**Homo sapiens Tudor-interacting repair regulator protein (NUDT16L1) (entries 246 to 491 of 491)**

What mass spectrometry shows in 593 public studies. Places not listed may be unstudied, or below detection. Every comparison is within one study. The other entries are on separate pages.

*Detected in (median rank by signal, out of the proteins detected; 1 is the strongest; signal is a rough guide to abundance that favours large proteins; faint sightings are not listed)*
  ovarian tumor [#3900 of 7300 (3 studies, 3500 to 4000)]
  transplanted colon organoids [#3100 of 4700 (1 study)]
  QBI-293 cells [#3800 of 7000 (1 study)]
  Ewing sarcoma xenograft tumors (Homo sapiens with Mus musculus) [#3400 of 5600 (1 study)]
  MDA-MB-468 cells [#3400 of 5600 (1 study)]
  ERα-CALUX cells [#3200 of 4700 (1 study)]
  NCI-H1568 cells [#3900 of 7200 (1 study)]
  white matter [#3800 of 6900 (1 study)]
  ME-1 cells [#3500 of 5800 (1 study)]
  KG-1 cells [#3600 of 6000 (1 study)]
  HCT116 cells [#3800 of 6700 (13 studies, middle half 3700 to 4300)]
  SW480 cells [#3900 of 6900 (7 studies, 2600 to 4400)]
  PC-3 cells [#4000 of 7500 (4 studies, 3200 to 4600)]
  1321N1 cells [#4800 of 11000 (1 study)]
  heart left ventricle [#3900 of 6800 (2 studies, 2500 to 5200)]
  bone marrow mesenchymal stem cells [#3900 of 7100 (1 study)]
  293T cells [#4100 of 7600 (1 study)]
  THP-1 macrophages [#3500 of 5600 (4 studies, 3200 to 3700)]
  vertebra bone marrow [#3500 of 5400 (1 study)]
  cholangiocytes [#4100 of 7500 (1 study)]
  U-937 cells [#3800 of 6400 (3 studies, 3700 to 3800)]
  Kasumi-1 cells [#3400 of 5200 (2 studies, 2700 to 4000)]
  H4 cells [#3400 of 5100 (1 study)]
  retinal pigment epithelium [#4000 of 7100 (1 study)]
  293T cells (Homo sapiens with Severe acute respiratory syndrome coronavirus 2) [#4100 of 7600 (1 study)]
  brain endothelial cells [#4400 of 8500 (1 study)]
  HCT-15 cells [#3600 of 5900 (2 studies, 3000 to 4200)]
  ML-2 cells [#3600 of 5800 (1 study)]
  patient-derived tumoroids [#3900 of 6600 (1 study)]
  kidney endothelial cells [#4400 of 8500 (1 study)]
  GAMG cells [#4000 of 7000 (2 studies, 3700 to 4200)]
  THP-1 macrophages (Homo sapiens with Vaccinia virus) [#4000 of 7200 (1 study)]
  colorectal tumor [#4300 of 8000 (2 studies, 2500 to 6000)]
  RKO cells [#3800 of 6300 (2 studies, 3600 to 3900)]
  astrocytes (Homo sapiens with Human immunodeficiency virus 1 with Severe acute respiratory syndrome coronavirus 2) [#3600 of 5600 (1 study)]
  SW1990 cells [#4000 of 7000 (1 study)]
  LNCaP AI cells [#3900 of 6700 (1 study)]
  tumor pericytes [#3600 of 5600 (1 study)]
  mesangial cells [#4000 of 6800 (1 study)]
  astrocytes [#3600 of 5600 (1 study)]
  iPSC-derived astrocytes (Homo sapiens with JC polyomavirus) [#4200 of 7600 (1 study)]
  colon [#3300 of 4800 (1 study)]
  UT-7 cells [#3700 of 5900 (1 study)]
  Ramos cells [#3900 of 6600 (1 study)]
  Huh7 cells (Homo sapiens with Severe acute respiratory syndrome coronavirus 2) [#4200 of 7600 (1 study)]
  SaOS-2 cells [#4000 of 7000 (1 study)]
  blood outgrowth endothelial cells [#4400 of 8300 (1 study)]
  aortic endothelial cells [#4500 of 8600 (1 study)]
  peripheral blood AML blasts [#3600 of 5500 (1 study)]
  Huh7 cells [#4200 of 7600 (7 studies, 3200 to 4900)]
  lymphoma cell lines [#4700 of 9100 (1 study)]
  MEG-01 cells [#4200 of 7300 (2 studies, 4100 to 4200)]
  kidney tubules [#3400 of 5000 (1 study)]
  Panc 10.05 cells [#3600 of 5500 (1 study)]
  ARPE-19 cells [#4500 of 8300 (1 study)]
  A375R cells [#3700 of 5600 (1 study)]
  SKM-1 cells [#3800 of 6000 (1 study)]
  ovarian clear cell carcinoma cells [#3800 of 6100 (1 study)]
  hepatic stellate cells [#3900 of 6400 (1 study)]
  esophagus [#3800 of 6000 (1 study)]
  A549 cells [#4200 of 7400 (16 studies, middle half 3700 to 4600)]
  lung endothelial cells [#4600 of 8500 (1 study)]
  prostate cancer organoids [#4200 of 7100 (1 study)]
  astrocytes (Homo sapiens with Severe acute respiratory syndrome coronavirus 2) [#3700 of 5600 (1 study)]
  SD-1 cells [#3800 of 5700 (1 study)]
  intestinal organoid monolayers (Homo sapiens with microbial community) [#4000 of 6300 (1 study)]
  SIG-M5 cells [#3800 of 5800 (1 study)]
  EBC-1 cells [#4200 of 7100 (1 study)]
  T cells [#3600 of 5100 (3 studies, 2400 to 3700)]
  gastric cancer cell lines [#4300 of 7500 (1 study)]
  MCF7 and T47D cells [#4300 of 7400 (1 study)]
  SK-MEL-2 cells [#4100 of 6600 (1 study)]
  EOL-1 cells [#3900 of 5900 (1 study)]
  KG-1a cells [#3900 of 6000 (1 study)]
  liver endothelial cells [#4600 of 8400 (1 study)]
  osteoblasts [#4300 of 7100 (1 study)]
  PL-21 cells [#3900 of 5700 (1 study)]
  AC16 cells [#4100 of 6500 (2 studies, 3800 to 4400)]
  A549 cells (Homo sapiens with Influenza A virus) [#4800 of 8600 (3 studies, 2100 to 4900)]
  vertebra [#3900 of 5700 (1 study)]
  JJN-3 cells [#4700 of 8400 (1 study)]
  SNU-C5 cells [#4600 of 8000 (1 study)]
  SK-MEL-28 cells [#5400 of 11000 (1 study)]
  NCI-H292 cells [#4000 of 6000 (1 study)]
  SNU-C5 cells (Homo sapiens with Escherichia coli) [#5000 of 9100 (1 study)]
  T-ALL cells [#4500 of 7500 (1 study)]
  NALM-6 cells [#4700 of 8100 (1 study)]
  foreskin fibroblasts [#4500 of 7200 (1 study)]
  HPAC cells [#4100 of 6100 (1 study)]
  MAST109 cells [#4900 of 8700 (1 study)]
  induced hepatocytes [#4100 of 5900 (1 study)]
  cultured adipocytes [#4100 of 6000 (1 study)]
  articular chondrocytes [#4500 of 7200 (1 study)]
  osteosarcoma cells [#4500 of 7100 (1 study)]
  HFFF-TERT fibroblasts (Homo sapiens with human cytomegalovirus) [#4600 of 7300 (1 study)]
  liver metastasis [#4500 of 7000 (1 study)]
  HaCaT cells [#4900 of 8400 (3 studies, 4400 to 5500)]
  OVCAR-8 cells [#4400 of 6600 (1 study)]
  NCI-H929 cells [#5000 of 8500 (1 study)]
  organotypic epidermis [#4400 of 6700 (1 study)]
  endothelial colony forming cells [#4900 of 8300 (1 study)]
  A-498 cells [#4600 of 7400 (1 study)]
  cervical squamous cell carcinoma cells [#4300 of 6300 (1 study)]
  Mast97 cells [#5100 of 8700 (1 study)]
  pancreatic tumor [#4700 of 7600 (1 study)]
  microglia [#4600 of 7200 (1 study)]
  exocrine pancreas [#4500 of 6700 (1 study)]
  giant cell tumor of bone cells [#4600 of 7000 (1 study)]
  U-87 MG cells [#4900 of 7900 (2 studies, 4400 to 5400)]
  melanoma [#4700 of 7300 (1 study)]
  lung tumor [#4600 of 6800 (2 studies, 4300 to 4800)]
  HaCaT cells (Homo sapiens with Human alphaherpesvirus 1) [#4500 of 6600 (1 study)]
  NCI-H1975 cells [#5000 of 7900 (1 study)]
  cancer cell lines [#4700 of 6900 (2 studies, 4300 to 5000)]
  TEX cells [#4600 of 6800 (1 study)]
  iPSC-derived macrophages [#5400 of 9100 (1 study)]
  OECM-1 cells [#4600 of 6700 (1 study)]
  SW620 cells [#4800 of 7300 (2 studies, 4700 to 5000)]
  BT-20 cells [#5100 of 8100 (1 study)]
  1BR3-hTERT cells [#4900 of 7400 (1 study)]
  hTERT RPE-1 cells [#5000 of 7800 (2 studies, 5000 to 5100)]
  kidney tubulointerstitium [#4700 of 6800 (1 study)]
  hippocampal graft (Homo sapiens with Mus musculus) [#5000 of 7600 (1 study)]
  prefrontal cortex [#5300 of 8500 (1 study)]
  MEL202 R625G-DEG cells [#5200 of 7900 (1 study)]
  kidney tubular epithelial cells [#5600 of 9200 (1 study)]
  LM2 cells [#5200 of 7400 (1 study)]
  KCNR cells [#5900 of 8700 (1 study)]

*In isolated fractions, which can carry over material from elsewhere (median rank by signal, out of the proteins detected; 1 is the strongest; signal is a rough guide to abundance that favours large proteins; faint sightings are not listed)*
  brain white matter, myelin [#860 of 4600 (1 study)]
  HEK293 cells, Sarkosyl-soluble fraction [#790 of 3300 (1 study)]
  HEK293 cells, chromatin [#910 of 4500 (1 study)]
  HCT116 cells, nucleus [#1200 of 4700 (1 study)]
  HEK293F cells, nucleus [#1300 of 5100 (1 study)]

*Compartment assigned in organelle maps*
  nucleus [U2OS cells, NCI-H2009 cells, NCI-H727 cells, Flp-In 293 cells, HEK293 cells, SGBS preadipocytes, iNeurons, CFBE41o- cells]

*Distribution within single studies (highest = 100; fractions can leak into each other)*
  MDA-MB-453 cells 100, SUM185PE cells 68, HCC2157 cells 59, HCC1599 cells 57, down to MDA-MB-468 cells 21
  induced pluripotent stem cells 100, embryoid bodies 91, foreskin fibroblasts 47
  OCI-AML3 cells 100, MM6 cells 79, THP-1 cells 63, Mono-Mac-6 cells 58, down to HEL92.1.7 cells 20
  TT cells 100, KYSE-270 cells 84, SU.86.86 cells 50, COR-L24 cells 49
  induced pluripotent stem cells 100, iPSC-derived endothelial cells 37, HUVEC 25
  CAL-33 cells 100, HEK293T cells 66, Jurkat cells 60, SK-N-AS cells 46
  HEK293T cells 100, HCT116 cells 69, U2OS cells 66, RPE1 cells 47
  HuH-6 cells 100, HuH-1 cells 65, HepG2 cells 59, PH5CH hepatocytes 59, down to PLC/PRF/5 cells 22
  MCF7 cells 100, NCI-H2030 cells 60, Jurkat cells 47, A431 cells 43, down to NCI-H1975 cells 15
  MIA PaCa-2 cells 100, PANC-1 cells 86, Panc 10.05 cells 67, SW1990 cells 63, down to AsPC-1 cells 23
  Huh-6 cells 100, PH5CH-LTm cells 85, PH5CM-LTb1 cells 68, HuH-1 cells 65, down to PLC/PRF/5 cells 22
  astrocytes 100, GIN28 cells 79, GIN31 cells 71, GIN8 cells 36
  NIH:OVCAR-3 cells 100, KURAMOCHI cells 77, ES-2 cells 66, A2780 cells 61, down to SK-OV-3 cells 28
  fractions of neural stem cells: nucleus 100, whole 45, cytosol 37
  NOMO-1 cells 100, K562 cells 90, MOLM-16 cells 46

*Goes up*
  triple-negative breast tumor vs matched adjacent non-tumor tissue — surgically resected breast tissue from patients with triple-negative breast cancer — 1.7-fold (n=9)
  DZNep vs vehicle, SARS-CoV infected — primary normal human bronchial epithelial cells (NHBE) grown in culture — 1.6-fold (n=6)
  neurons vs neural progenitor cells — cortical neurons differentiated from human induced pluripotent stem cells vs neural progenitor cells differentiated from human induced pluripotent stem cells — 3.1-fold (n=6)
  cortical organoids (BrainPhys medium) vs undifferentiated iPSCs — 10-week cortical organoids differentiated from human induced pluripotent stem cells vs human induced pluripotent stem cells (UCLiOO017-A-1 line) — 1.8-fold (n=3)
  14 days of differentiation (PBS) vs undifferentiated — human neural stem cells differentiated in culture for 14 days vs human neural stem cells in culture — 1.5-fold (n=3)
  HNF4A SUMO consensus motif mutant (K365R, D367A) vs wild type, at day 9 — hepatic progenitor cells (day 9 of differentiation) derived from human embryonic stem cells — 1.5-fold (n=4)
  iPSC 201B7 vs parental dermal fibroblasts — human induced pluripotent stem cells 201B7 vs human dermal fibroblasts HDF1388 in culture — 3.6-fold (n=3)
  day 60 vs day 5 of maturation, wild type — human iPSC-derived cardiomyocytes — 2.7-fold (n=3)
  differentiation day 1 (24 h) vs proliferating myoblasts (day -1) — immortalized human KM155C25 skeletal muscle satellite cells — 1.6-fold (n=3)
  differentiation day 2 (48 h) vs proliferating myoblasts (day -1) — immortalized human KM155C25 skeletal muscle satellite cells — 1.8-fold (n=3)
  differentiation day 3 (72 h) vs proliferating myoblasts (day -1) — immortalized human KM155C25 skeletal muscle satellite cells — 1.8-fold (n=3)
  differentiation day 4 (96 h) vs proliferating myoblasts (day -1) — immortalized human KM155C25 skeletal muscle satellite cells — 1.7-fold (n=3)
  hepatocellular carcinoma tumor vs adjacent non-tumor tissue — liver tissue from patients with hepatocellular carcinoma — 1.8-fold (n=124)
  lymphocyte-rich hepatocellular carcinoma vs adjacent normal tissue — formalin-fixed paraffin-embedded liver tissue from patients with hepatocellular carcinoma — 2.1-fold (n=13)
  LNCaP prostate cancer cells vs benign RWPE-1 cells, both in MEM — human LNCaP prostate cancer cells vs human RWPE-1 benign prostate epithelial cells — 1.7-fold (n=3)
  formalin-fixed paraffin-embedded vs fresh frozen preservation — WHO grade I meningioma tumour tissue from patients — 2-fold (n=8)
  ALKAL2 with lorlatinib vs ALKAL2 alone, 24 h — human NB1 neuroblastoma cells — 1.5-fold (n=2)
  10 µM TBBPS vs DMSO (8 days) — in vitro differentiated human SGBS adipocytes — 1.5-fold (n=4)
  10 µM TCBPS vs DMSO (8 days) — in vitro differentiated human SGBS adipocytes — 1.5-fold (n=4)
  retinoic acid (7 days) vs vehicle — human SH-SY5Y neuroblastoma cells — 1.8-fold (n=3)
  differentiated vs undifferentiated, wild type — human SH-SY5Y neuroblastoma cells — 1.9-fold (n=3)
  retinoic acid in 10% FBS for 6 days vs undifferentiated — human SH-SY5Y neuroblastoma cells — 1.6-fold (n=3)
  retinoic acid then retinoic acid plus TPA in 10% FBS for 6 days vs undifferentiated — human SH-SY5Y neuroblastoma cells — 1.6-fold (n=3)
  H2O2 (20 min) vs untreated — chromatin fraction of human U2OS cells — 1.6-fold (n=4)
  H2O2 (60 min) vs untreated — chromatin fraction of human U2OS cells — 1.6-fold (n=4)
  TA shRNA knockdown vs no knockdown, both with doxycycline for 9 days — human WaGa Merkel cell carcinoma cells — 1.7-fold (n=3)
  TA shRNA knockdown vs wild type (10 days) — human WaGa Merkel cell carcinoma cells — 1.9-fold (n=3)
  etoposide-resistant WERI-ETOR vs parental WERI-RB1 — human WERI-RB1 retinoblastoma cells — 1.8-fold (n=5)

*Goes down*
  dBET6-resistant vs parental — human A1847 ovarian cancer cells — 2.4-fold (n=4)
  thalidomide-degrader-resistant vs parental — human A1847 ovarian cancer cells — 1.8-fold (n=4)
  vemurafenib (24 h) vs untreated — human A375 melanoma cells — 1.6-fold (n=3)
  interferon gamma (600 ng/ml, 48 h) vs DMSO vehicle control — colorectal cancer patient-derived organoid cells expanded in culture — 1.6-fold (n=3)
  embryoid body differentiation vs undifferentiated stem cells — embryoid bodies differentiated from human HS980 embryonic stem cells vs human HS980 embryonic stem cells — 1.3-fold (n=3)
  doxycycline-induced EWSR1-ERG knockdown vs untreated — human EW-3 Ewing sarcoma cells with doxycycline-inducible EWSR1-ERG shRNA — 1.7-fold (n=3)
  5 µM FRB44 vs untreated — patient-derived GNS166 glioma stem cells cultured as adherent neural stem cell cultures — 1.6-fold (n=4)
  40 µM berberine vs DMSO control — human HCT116 colon cancer cells — quantified only in control (n=3, technical repeats)
  MRPS27 knockout vs wild type — human HEK293 cells — 1.7-fold (n=4)
  MRPS31 knockout vs wild type — human HEK293 cells — 1.7-fold (n=4)
  ATP5F1B knockout vs wild type — human HEK293 cells — 1.5-fold (n=3)
  day 20 of HC3X differentiation vs day 0 undifferentiated — human induced pluripotent stem cells undergoing hepatogenic differentiation — 1.5-fold (n=4)
  PHD2 and GSTP1 double knockout vs control — human HT29 colorectal cancer cells — 1.8-fold (n=3)
  25 µM mitragynine (24 h) vs DMSO vehicle — human HT-29 colorectal adenocarcinoma cells — 1.5-fold (n=5)
  iPSC-derived endothelial cells (day 21) vs undifferentiated iPSCs — human iPSC-derived endothelial cells vs human induced pluripotent stem cells — 2.5-fold (n=3)
  day 17 of differentiation vs day 0 — human induced pluripotent stem cells differentiated into keratinocytes in culture — 1.6-fold (n=5)
  day 1 vs day 0 of doxycycline-induced NGN3 differentiation — human NGN3-inducible iPSC-derived neurons (NGN3m line) differentiated in culture — 1.7-fold (n=3)
  day 4 of differentiation vs day 0 iPSCs — human Ff-I01 iPSCs differentiated into hepatocyte-like cells in 2D culture — 1.8-fold (n=2)
  basal-out suspension culture vs Matrigel culture, both in differentiation medium for 6 days — human jejunal enteroids derived from adult stem cells — 1.8-fold (n=4)
  compound T (48 h) vs DMSO — human LNCaP cells — 2.2-fold (n=3)
  long-term estrogen-deprived (LTED) vs parental, both serum-starved and unstimulated — human MCF7 breast cancer cells — 1.7-fold (n=3)
  long-term estrogen deprivation vs parental regular medium — human MCF7 breast cancer cells — 1.6-fold (n=3)
  palbociclib (7 days) vs DMSO, in serum-containing medium — human MDA-MB-231 breast cancer cells — 1.5-fold (n=2)
  palbociclib (7 days) vs DMSO, serum-free medium for the last 24 h — human MDA-MB-231 breast cancer cells — 1.3-fold (n=3)
  IFN-γ (48 h) vs no IFN-γ, both with negative control siRNA — human NCI-H1944 lung adenocarcinoma cells — 1.4-fold (n=3)
  wheldone (1 µM, 24 h) vs DMSO — human OV231 ovarian cancer cells — 1.6-fold (n=3)
  wheldone (1 µM, 24 h) vs DMSO — human OVCAR3 ovarian cancer cells — 1.7-fold (n=3)
  JWJ-01-306 (5 days) vs DMSO — human pancreatic ductal adenocarcinoma cells — 1.8-fold (n=3)
  sotorasib plus JWJ-01-306 vs sotorasib alone (5 days) — human pancreatic ductal adenocarcinoma cells — 1.8-fold (n=3)
  5 uM brequinar (7 days) vs DMSO — human PaTu-8902 pancreatic cancer cells — 1.4-fold (n=3)
  10 µM TBBPA vs DMSO (8 days) — in vitro differentiated human SGBS adipocytes — 1.6-fold (n=4)
  SW620 vs SW480 cells — human SW620 colorectal adenocarcinoma cells vs human SW480 colorectal adenocarcinoma cells — 1.5-fold (n=3)
  MVA infection (12 h) vs mock-infected (12 h) — PMA-differentiated human THP-1 macrophages — 1.3-fold (n=2)
  prostratin vs untreated — human U1 promonocytic cells latently infected with HIV-1 — 1.3-fold (n=3)
  temozolomide for 6 days vs untreated — human U251 glioblastoma cells under continuous temozolomide treatment — 1.7-fold (n=5)
  temozolomide for 10 days vs untreated — human U251 glioblastoma cells under continuous temozolomide treatment — 1.6-fold (n=5)
  CPSF6 knockdown vs non-silencing control, both at 37 °C — human U-2 OS osteosarcoma cells — 1.6-fold (n=4)
  CPSF6 knockdown vs non-silencing control, both at 39 °C — human U-2 OS osteosarcoma cells — 1.8-fold (n=4)

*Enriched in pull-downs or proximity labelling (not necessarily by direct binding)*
  FLAG-AK2 pull-down vs empty vector pull-down, both SDA crosslinked in cells — anti-FLAG pull-downs from human 293 cells transfected with FLAG-AK2 vs anti-FLAG pull-downs from human 293 cells transfected with empty vector — 3.2-fold (n=3)
  tcDNA TSB-T3 pull-down vs beads alone — streptavidin bead pull-downs from lysates of differentiated human KM571 muscle cells — quantified only in tcDNA TSB-T3 (n=3)
  SpCas9-Flag pull-down vs negative control pull-down — anti-FLAG pull-downs from human DU145 cells — 8.1-fold (n=3)
  YAP1 antibody IP in parental cells vs YAP1 antibody IP in YAP1 knockout cells — endogenous immunopurifications from human HEK293A cells — 2.8-fold (n=3)
  NUDT5 Y74F-3xFlag pull-down vs untagged control pull-down — anti-FLAG pull-downs from human HEK293T cells — 2.5-fold (n=3, technical repeats)
  PRICKLE2 miniTurboID vs miniTurboID alone — streptavidin pull-downs of biotinylated proteins from human HEK293 T-REx cells expressing miniTurboID-V5 — 5.8-fold (n=5)
  PRICKLE3 miniTurboID vs miniTurboID alone — streptavidin pull-downs of biotinylated proteins from human HEK293 T-REx cells expressing miniTurboID-V5 — 4.3-fold (n=5)
  ERα pull-down vs IgG control, wild-type ERα vehicle — anti-ERα RIME pull-downs from human HepG2 cells stably expressing wild-type ERα vs IgG control RIME pull-downs from human HepG2 cells stably expressing ERα — quantified only in WT vehicle (n=2)
  cZNF292 circRNA probe pull-down vs control probe pull-down — 2'O-Me RNA antisense affinity purifications from human umbilical vein endothelial cells (HUVEC) lysates — quantified only in cZNF292 probe (n=8)
  ERα pull-down vs IgG, both DMSO-treated — RIME pull-downs from human MCF-7 cells — 11-fold (n=4)
  ERα pull-down vs IgG, both dTRIM24-treated — RIME pull-downs from human MCF-7 cells — 10-fold (n=4)
  anti-ER pull-down vs rabbit IgG, both DMSO-treated — RIME pull-downs from human MCF7 cells — 11-fold (n=4)
  anti-ER pull-down vs rabbit IgG, both Nutlin-treated — RIME pull-downs from human MCF7 cells — 12-fold (n=4)
  DDR1 pY484 phosphopeptide pull-down vs blocked beads — pull-downs from a mixed lysate of human Jurkat, MCF-7, MV4-11 and SK-N-BE2 cells — 4.6-fold (n=14, technical repeats)
  anti-BOLL pull-down vs IgG control pull-down — immunoprecipitates from oocyte-like cells differentiated from human H9 embryonic stem cells with BMP4 and BOLL overexpression — 2.4-fold (n=2)
  poly(I:C) vs poly(C) — nucleic acid affinity pull-downs from lysates of human THP-1 cells — 10-fold (n=4)
  GFP-VPS4a pull-down vs GFP control pull-down — anti-GFP pull-downs from human U2OS cells — quantified only in VPS4a bait (n=3)

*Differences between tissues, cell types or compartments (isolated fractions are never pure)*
  density fraction 7 (mitochondria-enriched EVs) vs fraction 4 (endo-lysosomal-enriched EVs) — extracellular vesicles isolated by density gradient from postmortem brain tissue of individuals with Alzheimer's disease — 1.9-fold higher (n=8)
  nucleus vs cytosol, resting cells — Homo sapiens CD4+ T cells — 2.3-fold higher (n=3)
  fibroblasts vs iPSCs — Homo sapiens — 2.1-fold lower (n=3)
  foreskin fibroblasts vs H9 embryonic stem cells — Homo sapiens — 1.4-fold lower (n=3)
  foreskin fibroblasts vs HS980 embryonic stem cells — Homo sapiens — 1.6-fold lower (n=3)
  nuclear vs cytoplasmic fraction, mock-infected — Homo sapiens foreskin fibroblasts — 20-fold higher (n=3)
  nuclear fraction vs cytoplasmic fraction — Homo sapiens HEK293F cells — 9-fold higher (n=4)
  microsomes vs cell lysate — human HEK293T cells expressing cleavable epitope-tagged REEP5 — 1.5-fold lower (n=3)
  microsomes vs cell lysate — human HEK293T cells expressing cleavable epitope-tagged SEC61b — 1.8-fold lower (n=3)
  HUVECs vs iPSCs — Homo sapiens — 3.7-fold lower (n=3)
  neurites vs somata, wild-type ZNF804A — Homo sapiens iPSC-derived cortical neurons — 1.9-fold lower (n=5)
  nucleus vs whole cell input — human neural stem cells — 1.9-fold higher (n=4)
  nucleus vs cytosol — human neural stem cells — 2.3-fold higher (n=4)
  islets vs exocrine tissue, non-pregnant — Homo sapiens — 1.7-fold higher (n=6)